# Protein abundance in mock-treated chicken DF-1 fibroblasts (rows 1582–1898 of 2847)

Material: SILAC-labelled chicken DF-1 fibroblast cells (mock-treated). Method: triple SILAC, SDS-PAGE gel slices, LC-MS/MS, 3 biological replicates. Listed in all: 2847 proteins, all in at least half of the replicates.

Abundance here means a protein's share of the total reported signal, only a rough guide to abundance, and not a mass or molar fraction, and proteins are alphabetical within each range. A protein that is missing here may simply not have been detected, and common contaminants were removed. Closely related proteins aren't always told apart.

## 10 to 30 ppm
APMAP – Adipocyte plasma membrane-associated protein
ARF6 – ADP-ribosylation factor 6
ARL8A – ADP-ribosylation factor-like protein 8A
CCDC50 – Coiled-coil domain-containing protein 50
CCNB2 – G2/mitotic-specific cyclin-B2
CHMP4B – Charged multivesicular body protein 4b
CHMP6 – Charged multivesicular body protein 6
CHUK – Inhibitor of nuclear factor kappa-B kinase subunit alpha
CNOT7 – CCR4-NOT transcription complex subunit 7
CREG1 – Protein CREG1
CSRP2 – Cysteine and glycine-rich protein 2
DCUN1D1 – DCN1-like protein 1
DDX42 – ATP-dependent RNA helicase DDX42
DHX30 – ATP-dependent RNA helicase DHX30
DOHH – Deoxyhypusine hydroxylase
GOLM2 – Protein GOLM2
HIKESHI – Protein Hikeshi
KHDRBS1 – KH domain-containing, RNA-binding, signal transduction-associated protein 1
LAMP1 – Lysosome-associated membrane glycoprotein 1
LIN7C – Protein lin-7 homolog C
LSM12 – Protein LSM12
MRE11 – Double-strand break repair protein MRE11
MRPS7 – Small ribosomal subunit protein uS7m
MTPN – Myotrophin
MYD88 – Myeloid differentiation primary response protein MyD88
MYO6 – Unconventional myosin-VI
NP_001004413.3 – nicastrin precursor
NP_001005802.1 – signal peptidase complex catalytic subunit SEC11A
NP_001006293.2 – probable ATP-dependent RNA helicase DDX27
NP_001006350.1 – derlin-1
NP_001006362.1 – 3-hydroxyisobutyrate dehydrogenase, mitochondrial
NP_001006524.2 – myc box-dependent-interacting protein 1
NP_001012590.2 – ras-related protein Rap-2c
NP_001012592.1 – adapter SH3BGRL
NP_001012615.1 – ATP-binding cassette sub-family D member 3
NP_001025558.2 – E3 ubiquitin-protein ligase ARIH1
NP_001025740.2 – HEAT repeat-containing protein 3
NP_001025818.1 – ubiquitin-conjugating enzyme E2 H
NP_001025857.2 – protein GPR107 precursor
NP_001025858.2 – torsin-1A precursor
NP_001025861.2 – nucleoporin NUP188
NP_001025974.2 – spermine synthase
NP_001026290.2 – rab proteins geranylgeranyltransferase component A 1
NP_001026416.3 – glutathione S-transferase LANCL1
NP_001026564.2 – small kinetochore-associated protein
NP_001026704.2 – sorting nexin-12
NP_001028817.1 – bifunctional epoxide hydrolase 2
NP_001034402.1 – clathrin light chain A
NP_001035503.1 – peptidyl-tRNA hydrolase 2, mitochondrial
NP_001074963.1 – ADP-ribosylation factor-like protein 1 isoform 2
NP_001096671.2 – E3 UFM1-protein ligase 1
NP_001156717.1 – glutathione peroxidase 7
NP_001161200.2 – alpha-N-acetylgalactosaminidase precursor
NP_001181856.1 – squalene monooxygenase
NP_001185534.2 – ubiquinone biosynthesis protein COQ9, mitochondrial
NP_001185580.1 – CD99 antigen precursor
NP_001186454.1 – dnaJ homolog subfamily C member 9
NP_001239033.1 – delta-1-pyrroline-5-carboxylate dehydrogenase, mitochondrial
NP_001239083.1 – exosome complex component RRP42
NP_001244129.1 – ATP synthase subunit f, mitochondrial
NP_001264344.1 – tumor susceptibility gene 101 protein
NP_001264400.2 – large ribosomal subunit protein uL13m
NP_001264606.1 – V-type proton ATPase subunit G 1
NP_001264681.1 – oxaloacetate tautomerase FAHD1, mitochondrial
NP_001265076.2 – beta-galactosidase preproprotein
NP_001278335.1 – aminolevulinate dehydratase
NP_001280114.2 – tyrosine-protein phosphatase non-receptor type 9
NP_001280151.2 – probable threonyl-tRNA synthetase 2, cytoplasmic
NP_001280231.1 – DNA-directed RNA polymerase II subunit RPB3
NP_001289088.1 – protein transport protein Sec61 subunit beta
NP_001308527.2 – tRNA (guanine-N(7)-)-methyltransferase non-catalytic subunit WDR4
NP_001376175.2 – tubulin-specific chaperone D
NP_001376412.1 – nucleoporin Nup43
NP_001376460.1 – mitochondrial import receptor subunit TOM22 homolog
NP_001382936.1 – importin-13
NP_001383551.1 – collagen alpha-1(I) chain precursor
NP_001383594.1 – farnesyltransferase, CAAX box, beta
NP_001383619.1 – signal transducing adapter molecule 2 isoform 2
NP_001384143.1 – perilipin-2 isoform 1
NP_001384337.1 – angio-associated migratory cell protein isoform 2
NP_001384820.1 – transmembrane emp24 domain-containing protein 2 isoform 3 precursor
NP_001384858.1 – pseudouridylate synthase 7 homolog isoform b
NP_989800.1 – AH receptor-interacting protein
NP_989901.3 – core-binding factor subunit beta isoform 2
NP_989987.1 – lipoamide acyltransferase component of branched-chain alpha-keto acid dehydrogenase complex, mitochondrial precursor
NP_990020.1 – adenosine 5-monophosphoramidase HINT1
NP_990048.1 – endothelin-converting enzyme 1
NP_990171.2 – ubiquitin carboxyl-terminal hydrolase 15 isoform 1
NP_990270.1 – large ribosomal subunit protein mL65
NT5C3B – 7-methylguanosine phosphate-specific 5'-nucleotidase
PCMT1 – Protein-L-isoaspartate(D-aspartate) O-methyltransferase
PPP4R2 – Serine/threonine-protein phosphatase 4 regulatory subunit 2
PRMT7 – Protein arginine N-methyltransferase 7
PRRC1 – Protein PRRC1
PTK7 – Inactive tyrosine-protein kinase 7
PTPN11 – Tyrosine-protein phosphatase non-receptor type 11
QTRT2 – Queuine tRNA-ribosyltransferase accessory subunit 2
RAB8A – Ras-related protein Rab-8A
RFC2 – Replication factor C subunit 2
RHOT1 – Mitochondrial Rho GTPase 1
RPAP3 – RNA polymerase II-associated protein 3
RPL37A – Large ribosomal subunit protein eL43
SLC2A1 – Solute carrier family 2, facilitated glucose transporter member 1
SPARC – SPARC
SPAST – Spastin
SSU72 – RNA polymerase II subunit A C-terminal domain phosphatase SSU72
STX6 – Syntaxin-6
SUB1 – Activated RNA polymerase II transcriptional coactivator p15
SURF1 – Surfeit locus protein 1
SURF4 – Surfeit locus protein 4
TFCP2 – Transcription factor CP2
TRAPPC3 – Trafficking protein particle complex subunit 3
UBA5 – Ubiquitin-like modifier-activating enzyme 5
UBLCP1 – Ubiquitin-like domain-containing CTD phosphatase 1
UQCRFS1 – Cytochrome b-c1 complex subunit Rieske, mitochondrial
XPO4 – Exportin-4
XP_001231514.2 – queuosine salvage protein
XP_001232656.1 – adenylyltransferase and sulfurtransferase MOCS3
XP_003640897.5 – nudC domain-containing protein 1 isoform X2
XP_003641087.4 – ectonucleotide pyrophosphatase/phosphodiesterase family member 3
XP_003641325.1 – aldehyde dehydrogenase family 3 member B1
XP_003641983.2 – SHC SH2 domain-binding protein 1
XP_003642469.2 – nuclear pore complex protein Nup88
XP_003643470.1 – prefoldin subunit 5
XP_004939841.2 – NPC intracellular cholesterol transporter 1 isoform X3
XP_004942209.3 – nucleolar complex protein 3 homolog
XP_004944776.1 – THUMP domain-containing protein 3 isoform X2
XP_004947725.2 – SH3 domain-binding glutamic acid-rich-like protein 3 isoform X1
XP_004950962.2 – 2-amino-3-ketobutyrate coenzyme A ligase, mitochondrial
XP_015128094.1 – aladin
XP_015128483.2 – RNA-binding protein 14 isoform X1
XP_015128678.3 – probable cytosolic iron-sulfur protein assembly protein CIAO1
XP_015131164.3 – serine/threonine-protein phosphatase PGAM5, mitochondrial isoform X2
XP_015131609.1 – caspase-3 isoform X1
XP_015132220.1 – ATP synthase subunit s, mitochondrial isoform X1
XP_015132519.2 – fatty acid CoA ligase Acsl3 isoform X1
XP_015133285.2 – mitogen-activated protein kinase kinase kinase kinase 4 isoform X1
XP_015133604.2 – DNA mismatch repair protein Msh6 isoform X1
XP_015134704.2 – pyruvate dehydrogenase phosphatase regulatory subunit, mitochondrial
XP_015134723.1 – prolyl 3-hydroxylase OGFOD1
XP_015135031.4 – golgin subfamily A member 2 isoform X11
XP_015135394.1 – E3 ubiquitin-protein ligase SMURF2 isoform X3
XP_015137233.1 – leucine zipper transcription factor-like protein 1 isoform X1
XP_015137907.2 – prostaglandin reductase 3 isoform X1
XP_015137995.1 – ras-related protein Rab-31 isoform X1
XP_015139035.2 – protein canopy homolog 3
XP_015139204.2 – protein FAM98A isoform X1
XP_015139976.2 – Golgi-associated PDZ and coiled-coil motif-containing protein isoform X2
XP_015139999.2 – polyphosphoinositide phosphatase isoform X1
XP_015140476.3 – CAD protein isoform X2
XP_015141023.2 – transmembrane protein 165 isoform X1
XP_015142585.1 – E3 ubiquitin-protein ligase UBR1 isoform X2
XP_015143203.1 – probable E3 ubiquitin-protein ligase IRF2BPL
XP_015143415.1 – protein Smaug homolog 1 isoform X4
XP_015143625.2 – 2-aminoethanethiol dioxygenase
XP_015144132.1 – ATP synthase membrane subunit K, mitochondrial isoform X2
XP_015144990.3 – ribosome biogenesis protein WDR12
XP_015145599.1 – mannose-1-phosphate guanyltransferase alpha isoform X2
XP_015145766.1 – acyl-CoA-binding domain-containing protein 6 isoform X2
XP_015146772.3 – uroporphyrinogen decarboxylase
XP_015146837.1 – uncharacterized protein LOC424740 isoform X2
XP_015149156.3 – probable 28S rRNA (cytosine(4447)-C(5))-methyltransferase
XP_015150376.2 – replication factor C subunit 5 isoform X1
XP_015150415.2 – pescadillo homolog
XP_015150649.1 – peroxisomal acyl-coenzyme A oxidase 1 isoform X1
XP_015150790.2 – phosphoribosyl pyrophosphate synthase-associated protein 1 isoform X2
XP_015151037.1 – mitochondrial dicarboxylate carrier isoform X1
XP_015151043.2 – hepatocyte growth factor-regulated tyrosine kinase substrate isoform X2
XP_015151453.2 – myb-binding protein 1A
XP_015151562.2 – transcription elongation factor SPT6
XP_015152693.2 – uncharacterized protein KIAA2013 homolog
XP_015153153.1 – regulator of nonsense transcripts 2 isoform X2
XP_015155125.2 – alpha-N-acetylglucosaminidase
XP_015155437.2 – ATP synthase subunit delta, mitochondrial isoform X1, partial
XP_015156079.2 – DNA ligase 1 isoform X4
XP_015157282.1 – guanosine-3,5-bis(diphosphate) 3-pyrophosphohydrolase MESH1
XP_015158187.3 – peptidyl-prolyl cis-trans isomerase NIMA-interacting 1
XP_024998573.2 – R3H and coiled-coil domain-containing protein 1
XP_024999593.2 – AMP deaminase 2 isoform X1
XP_025000110.2 – AP-3 complex subunit delta-1 isoform X2
XP_025003172.2 – tyrosine-protein phosphatase non-receptor type 23 isoform X1
XP_025006124.1 – condensin complex subunit 3 isoform X1
XP_025009579.1 – paired amphipathic helix protein Sin3a isoform X1
XP_025011115.1 – dnaJ homolog subfamily A member 3, mitochondrial isoform X1
XP_025011426.2 – smoothelin isoform X1
XP_025011847.2 – tyrosine--tRNA ligase, mitochondrial isoform X1
XP_040501946.1 – exosome complex component MTR3
XP_040501966.1 – breast cancer anti-estrogen resistance protein 1 isoform X4
XP_040502330.1 – histone H1.10
XP_040502434.1 – mesencephalic astrocyte-derived neurotrophic factor isoform X2
XP_040502808.1 – prefoldin subunit 1 isoform X4
XP_040503431.1 – calcium-regulated heat-stable protein 1
XP_040503631.1 – putative RNA-binding protein Luc7-like 1 isoform X2
XP_040504426.1 – squamous cell carcinoma antigen recognized by T-cells 3 isoform X2
XP_040504990.1 – WD repeat-containing protein 5 isoform X1
XP_040505551.1 – dual specificity mitogen-activated protein kinase kinase 4 isoform X8
XP_040506018.1 – aldehyde dehydrogenase family 3 member A2 isoform X2
XP_040506552.1 – caspase-1 isoform X1
XP_040508352.1 – 39S ribosomal protein L9, mitochondrial
XP_040508661.1 – bcl-2 homologous antagonist/killer isoform X4
XP_040508985.1 – alanyl-tRNA editing protein Aarsd1 isoform X1
XP_040509336.1 – unconventional myosin-Id isoform X6
XP_040509465.1 – splicing factor 3A subunit 2 isoform X1
XP_040509515.1 – dipeptidyl peptidase 9 isoform X4
XP_040509713.1 – inositol-3-phosphate synthase 1 isoform X1
XP_040509741.1 – epidermal growth factor receptor substrate 15-like 1 isoform X9
XP_040510809.1 – SWI/SNF complex subunit SMARCC2 isoform X6
XP_040510897.1 – kinesin heavy chain
XP_040510928.1 – apoptotic chromatin condensation inducer in the nucleus isoform X1
XP_040511026.1 – 5-3 exonuclease PLD3 isoform X1
XP_040511036.2 – small nuclear ribonucleoprotein Sm D2
XP_040511047.1 – protein YIF1B
XP_040512375.1 – ubiquilin-1 isoform X4
XP_040512451.1 – ankycorbin isoform X10
XP_040513158.1 – multifunctional procollagen lysine hydroxylase and glycosyltransferase LH3-like isoform X1, partial
XP_040513170.1 – OTU domain-containing protein 5
XP_040513171.2 – E3 ubiquitin-protein ligase HUWE1, partial
XP_040513189.1 – NF-kappa-B essential modulator, partial
XP_040513259.1 – DNA polymerase delta catalytic subunit, partial
XP_040531306.1 – chromobox protein homolog 3 isoform X2
XP_040537675.1 – transformer-2 protein homolog alpha isoform X1
XP_040541577.1 – V-type proton ATPase subunit H isoform X1
XP_040543177.1 – small nuclear ribonucleoprotein Sm D1 isoform X2
XP_040551555.1 – exportin-T isoform X2
XP_040552023.1 – pyrroline-5-carboxylate reductase 3 isoform X2
XP_040552599.1 – dnaJ homolog subfamily C member 13 isoform X3
XP_040553018.1 – alanine--tRNA ligase, mitochondrial isoform X4
XP_040553252.1 – GTPase KRas isoform X3
XP_040554547.1 – cell division cycle 5-like protein isoform X2
XP_040554906.1 – sulfotransferase family, cytosolic, 1B isoform X1
XP_040556751.1 – ubiquitin carboxyl-terminal hydrolase 47 isoform X6
XP_040557071.1 – dnaJ homolog subfamily C member 17 isoform X2
XP_040557213.1 – V-type proton ATPase subunit S1 isoform X1
XP_040557387.1 – nuclear pore complex protein Nup160 isoform X2
XP_040558121.1 – transcription factor A, mitochondrial isoform X2
XP_040558337.1 – annexin A7 isoform X1
XP_040559112.1 – cell division cycle and apoptosis regulator protein 1 isoform X5
XP_040559950.1 – unconventional myosin-Ib isoform X1
XP_040561538.1 – glycogenin-1 isoform X3
XP_046754588.1 – arf-GAP domain and FG repeat-containing protein 1 isoform X17
XP_046755028.1 – kinesin-like protein KIF23 isoform X21
XP_046755586.1 – zinc finger CCCH domain-containing protein 18 isoform X4
XP_046755764.1 – CCHC-type zinc finger nucleic acid binding protein isoform X3
XP_046756956.1 – sorting nexin-8 isoform X4
XP_046757220.1 – diablo homolog, mitochondrial isoform X5
XP_046757758.1 – N-terminal Xaa-Pro-Lys N-methyltransferase 1 isoform X1
XP_046758659.1 – clustered mitochondria protein homolog isoform X3
XP_046758832.1 – kinesin-like protein KIF3B isoform X1
XP_046759310.1 – glutamine--fructose-6-phosphate aminotransferase [isomerizing] 1 isoform X3
XP_046759412.1 – DNA polymerase delta subunit 2 isoform X2
XP_046759941.1 – 39S ribosomal protein L24, mitochondrial isoform X2
XP_046760288.1 – signal transducer and activator of transcription 5A isoform X2
XP_046761356.1 – prostaglandin reductase 1 isoform X1
XP_046762184.1 – U1 small nuclear ribonucleoprotein A-like
XP_046768301.1 – MICOS complex subunit MIC26 isoform X3
XP_046775700.1 – double-stranded RNA-binding protein Staufen homolog 2 isoform X4
XP_046777622.1 – 5-AMP-activated protein kinase subunit gamma-2 isoform X6
XP_046777704.1 – cullin-2 isoform X4
XP_046780790.1 – syntaxin-17 isoform X1
XP_046781833.1 – ATP-dependent zinc metalloprotease YME1L1 isoform X1
XP_046786989.1 – serine/threonine-protein kinase OSR1 isoform X2
XP_046794066.1 – serine/threonine-protein kinase TBK1 isoform X1
XP_046794225.1 – protein FAM91A1 isoform X2
XP_046795536.1 – WD repeat-containing protein 26 isoform X4
XP_046796092.1 – heterogeneous nuclear ribonucleoprotein D0 isoform X2
XP_046797531.1 – protein arginine N-methyltransferase 3 isoform X6
XP_046797662.1 – leucine-rich repeat-containing protein 57 isoform X1
XP_046797689.1 – V-type proton ATPase subunit D isoform X1
XP_046798089.1 – pre-mRNA-processing factor 39 isoform X7
XP_046798827.1 – sphingosine-1-phosphate lyase 1 isoform X2
XP_046799230.1 – heat shock 70 kDa protein 12A isoform X3
XP_046799723.1 – sorting nexin-4 isoform X2
XP_046799888.1 – N-myc-interactor isoform X1
XP_046800324.1 – protein PRRC2C isoform X28
XP_046800637.1 – ubiquitin carboxyl-terminal hydrolase 24 isoform X5
XP_046800807.1 – ERI1 exoribonuclease 3 isoform X4
XP_046800834.1 – FAS-associated factor 1 isoform X3
XP_414526.7 – prenylcysteine oxidase-like
XP_415011.5 – acetyl-coenzyme A synthetase 2-like, mitochondrial isoform X1
XP_415263.2 – protein unc-119 homolog B
XP_415487.2 – endonuclease G, mitochondrial
XP_416593.1 – TIP41-like protein isoform X1
XP_416604.7 – omega-amidase NIT2
XP_416851.3 – pseudouridine-5-phosphatase
XP_417039.3 – general transcription factor IIF subunit 2 isoform X1
XP_417614.3 – serine/threonine-protein kinase mTOR
XP_418130.2 – synaptic vesicle membrane protein VAT-1 homolog
XP_418132.1 – interferon-induced 35 kDa protein
XP_418192.4 – cactin
XP_418580.5 – poly(A) RNA polymerase, mitochondrial
XP_418909.4 – succinate-semialdehyde dehydrogenase, mitochondrial
XP_419623.2 – 39S ribosomal protein L18, mitochondrial
XP_419707.3 – plasma alpha-L-fucosidase
XP_419713.4 – vacuolar protein sorting-associated protein VTA1 homolog isoform X1
XP_420332.2 – THO complex subunit 2 isoform X2
XP_420399.5 – histone PARylation factor 1
XP_420559.7 – enolase-phosphatase E1
XP_421321.2 – serine/threonine-protein phosphatase 4 regulatory subunit 3A isoform X1
XP_421661.4 – lysosomal acid lipase/cholesteryl ester hydrolase
XP_421731.1 – sideroflexin-2 isoform X4
XP_421892.2 – GDP-fucose protein O-fucosyltransferase 2
XP_421922.7 – m-AAA protease-interacting protein 1, mitochondrial
XP_421951.2 – FAST kinase domain-containing protein 2, mitochondrial
XP_421974.3 – integrin alpha-4
XP_421991.2 – endoplasmic reticulum junction formation protein lunapark isoform X4
XP_422186.2 – chloride channel CLIC-like protein 1 isoform X1
XP_422311.1 – RNA 3-terminal phosphate cyclase
XP_422542.2 – cystathionine gamma-lyase
XP_422620.6 – cullin-3 isoform X1
XP_422755.3 – translation initiation factor eIF-2B subunit epsilon isoform X2
XP_424129.4 – NADH dehydrogenase [ubiquinone] flavoprotein 2, mitochondrial isoform X1
XP_424238.6 – phytanoyl-CoA dioxygenase, peroxisomal
XP_425703.5 – EKC/KEOPS complex subunit TP53RK isoform X1
XP_426181.2 – ribosome production factor 2 homolog isoform X1
XP_426216.3 – transmembrane protein 214 isoform X2
XRCC6 – X-ray repair cross-complementing protein 5
XRN2 – 5'-3' exoribonuclease 2